Staphylococcus aureus SAUSA300_0665 – Acetyltransferase, GNAT family

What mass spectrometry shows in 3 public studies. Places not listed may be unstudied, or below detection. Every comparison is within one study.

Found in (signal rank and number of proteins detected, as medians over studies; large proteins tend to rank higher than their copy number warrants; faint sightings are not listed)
  cultured cells [rank 1100 of 1900 (2 studies, 1100 to 1200)]

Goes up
  cells of Staphylococcus aureus USA300 LAC grown in TSB | 16 h vs 3 h of growth | 1.8-fold (n=4)

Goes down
  Staphylococcus aureus USA300 LAC wild-type cells grown in TSB | 500 µM 2,2-dipyridyl (6 h) vs untreated | 1.7-fold (n=3)
  Staphylococcus aureus USA300 Lac (JE2) cells | 6 µM L15 (5 h) vs DMSO | 1.5-fold (n=4)